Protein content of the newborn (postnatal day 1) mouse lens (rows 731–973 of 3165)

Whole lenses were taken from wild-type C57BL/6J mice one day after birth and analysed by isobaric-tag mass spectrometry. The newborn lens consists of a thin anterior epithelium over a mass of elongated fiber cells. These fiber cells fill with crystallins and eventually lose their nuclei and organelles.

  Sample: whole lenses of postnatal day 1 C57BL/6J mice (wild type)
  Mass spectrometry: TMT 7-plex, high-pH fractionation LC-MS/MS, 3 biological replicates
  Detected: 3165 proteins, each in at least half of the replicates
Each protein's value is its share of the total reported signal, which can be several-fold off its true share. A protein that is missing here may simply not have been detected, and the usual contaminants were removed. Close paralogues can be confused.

Gene name	Abundance (ppm)	Found in
Tpr	54	3/3
Ap1m1	54	3/3
Tars1	54	3/3
Pdap1	54	3/3
Tmx1	54	3/3
Anxa3/Cul5	54	3/3
Rangap1	53	3/3
Aimp2	53	3/3
Srsf3	53	3/3
Cpt2	53	3/3
Tomm70	53	3/3
Actn3/Actn4/Actn1	53	2/3
Rcn3	53	3/3
G3bp2	53	3/3
Srm	53	3/3
Dync1li1	52	3/3
Sucla2	52	3/3
Hprt1	52	3/3
Igf2bp3	52	3/3
Kpna3	52	3/3
Ppp2cb/Ppp2ca	52	3/3
Uqcrc1	52	3/3
Dnajc7	52	3/3
Tecr	52	3/3
Scrn1	52	3/3
Pla2g7	51	3/3
Sh3bgrl3	51	3/3
Tkfc	51	3/3
Gls	51	3/3
Ergic1	51	3/3
Pcna	51	3/3
Glud1	51	3/3
H2ac8/Hist1h2af/H2ac15	51	3/3
Plaa	51	3/3
Dnpep	51	3/3
Mocs2	51	3/3
Cox6c	50	3/3
Adsl	50	3/3
Rps26	50	3/3
Ahcyl1/Ahcyl2/Ahcy	49	3/3
Psip1	49	3/3
Ppp1r7	49	3/3
Nmt1	49	3/3
Pitrm1	49	3/3
Parp1	49	3/3
Tmed10	49	3/3
Galk1	49	3/3
Atp5f1e	49	3/3
Casp7	49	3/3
Hnrnpa0	49	3/3
Usp14	49	3/3
Arhgap1	48	3/3
Stub1	48	3/3
Psmd4	48	3/3
Ruvbl2	48	3/3
Snrnp200	48	3/3
Arpc3	48	3/3
Atp1b3	48	3/3
Nid1	48	3/3
Pcp4	48	3/3
Hbs1l	48	3/3
Rab5c/Rab5a/Rab5b	48	3/3
Ybx3/Ybx1	48	3/3
Ipo4	47	3/3
Dlst	47	3/3
Hmgb3/Hmgb2	47	3/3
Cops3	47	3/3
Cndp2	47	3/3
Cox6b1	47	3/3
Hmox1	47	3/3
Pfdn5	47	3/3
Atp6v1c1	47	3/3
Spr	46	3/3
Marcksl1	46	3/3
Arpc4	46	3/3
Ddost	46	3/3
Add1	46	3/3
Atp5pf	46	3/3
Lrrc47	46	3/3
Psmb6	46	3/3
Snx2	46	3/3
Arpp19	46	3/3
Tpd52	46	3/3
Atp5if1	45	3/3
Maged1	45	3/3
Sgta	45	3/3
S100a11	45	3/3
Chordc1	45	3/3
Eif2a	45	3/3
Ncam1	45	3/3
Gpd1/Gpd1l	45	3/3
Snx6	45	3/3
Grb2	45	3/3
Eci1	44	3/3
Rbbp4	44	3/3
Tuba4a	44	3/3
Sdhb	44	3/3
Pfdn2	44	3/3
Mthfd1	44	3/3
Nedd8	44	3/3
Ugp2	44	3/3
Nono	44	3/3
Prpf8	43	3/3
Gclm	43	3/3
Hspa4l	43	3/3
Vat1	43	3/3
Cops6	43	3/3
Dhx15	43	3/3
Vps29	43	3/3
Atp5me	43	3/3
Pcbd1/Pcbd2	43	3/3
Dkk3	43	3/3
Sar1a/Sar1b	43	3/3
Nes	43	3/3
Rab6a	43	3/3
Eif4a2	43	3/3
Sec23ip	43	3/3
Dync1i2	43	3/3
Ivns1abp	43	3/3
Nxn	42	3/3
Txnrd1	42	3/3
Uqcrb	42	3/3
Gnas	42	3/3
Ptma	42	3/3
Spart	42	3/3
Akr7a2	42	3/3
Myl12b	42	3/3
Ptpn11	42	3/3
Copg1	42	3/3
Nek9	41	3/3
Cat	41	3/3
Septin8/Septin11/Septin7	41	3/3
Jup/Ctnnb1	41	2/3
Snrpa	41	3/3
Pfdn1	41	3/3
Rcn2	41	3/3
Hectd1	41	3/3
H2bc26	41	3/3
Slc25a11	41	3/3
Ctbp2/Ctbp1	41	3/3
Coro1b	41	3/3
Pfdn6	41	3/3
Coro2b	40	3/3
Hsd17b4	40	3/3
Eftud2	40	3/3
Msi1	40	3/3
Itpa	40	3/3
Prps2/Prps1	40	3/3
Itga6	40	3/3
Ctnna2	39	3/3
Map2k1	39	3/3
Hp1bp3	39	3/3
Rexo2	39	3/3
Hmgcs1	39	3/3
Vit	39	3/3
Lman1	39	3/3
Snrpd2	39	3/3
Wars1	39	3/3
Nsun2	39	3/3
Ap1g1	39	3/3
Get3	39	3/3
Ccdc25	39	3/3
Sbds	39	3/3
Rcc2	38	3/3
As3mt	38	3/3
Tmod1/Tmod2/Tmod3	38	3/3
Septin9	38	3/3
Pcmt1	38	3/3
Phb1	38	3/3
Drg1	38	3/3
Pycr3	38	3/3
Nif3l1	38	3/3
Tpm4	38	3/3
Afdn	38	3/3
Arf5	38	3/3
Hadhb	38	3/3
Jpt2	38	3/3
Czib	38	3/3
Srp54	38	3/3
Fkbp9	38	3/3
Gyg1	38	3/3
Cnn2/Cnn3	37	3/3
Prrc2c	37	3/3
Adrm1	37	3/3
Ubfd1	37	3/3
Ptpa	37	3/3
Echs1	37	3/3
Dctn3	37	3/3
Lasp1	37	3/3
Smarcc1/Smarcc2	37	3/3
Hmgn3	37	3/3
Cul5	37	3/3
Rbmxl1	37	3/3
Gpx4	37	3/3
Apex1	36	3/3
Nup93	36	3/3
Manf	36	3/3
Ufc1	36	3/3
Snx12/Snx3	36	3/3
Hk2/Hk1	36	3/3
Metap2	36	3/3
Gpx1	36	3/3
Cryz	36	3/3
Immt	36	3/3
Psme4	36	3/3
Gtf2i	36	3/3
Cyfip1/Cyfip2	35	3/3
Thrap3	35	3/3
Pin4	35	3/3
Ptbp1/Ptbp3	35	3/3
Atp5f1d	35	3/3
Mydgf	35	3/3
Ctsz	35	3/3
Tsc22d1/Tsc22d4/Tsc22d3	35	3/3
Huwe1	35	3/3
Rps29	35	3/3
Osbp	35	3/3
Acat1	35	3/3
Sec22b	34	3/3
Suclg1	34	3/3
Rbp1	34	3/3
Cnbp	34	3/3
Sec23a	34	3/3
Capza1/Capza2	34	3/3
Sparc	34	3/3
Ctps1	34	3/3
Cyc1	34	3/3
Dnajb11	34	3/3
Bzw2/Bzw1	34	3/3
Eif1/Eif1b	33	3/3
Upf1	33	3/3
Eef1e1	33	3/3
Vapb/Vapa	33	3/3
Ndufa13	33	3/3
Idh3a	33	3/3
Eml4	33	3/3
Bola2	33	3/3
Nutf2	33	3/3
Pfn2	33	3/3
Snu13	33	3/3
Iqgap1	33	3/3
Naa50	33	3/3
Ppp1cc/Ppp1ca/Ppp1cb	32	2/3